uppP (Undecaprenyl-diphosphatase), Bacillus subtilis [P94507]

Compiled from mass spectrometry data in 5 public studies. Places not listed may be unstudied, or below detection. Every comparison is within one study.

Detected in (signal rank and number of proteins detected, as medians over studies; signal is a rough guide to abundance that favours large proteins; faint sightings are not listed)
• spores | no. 910 of 1800 (1 study)
• cultured cells | no. 1200 of 1800 (3 studies, 640 to 1400)

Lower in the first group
• 20 h vs 8 h of biofilm growth [pellicle biofilm of Bacillus subtilis NCIB 3610]: 1.9× (n=3)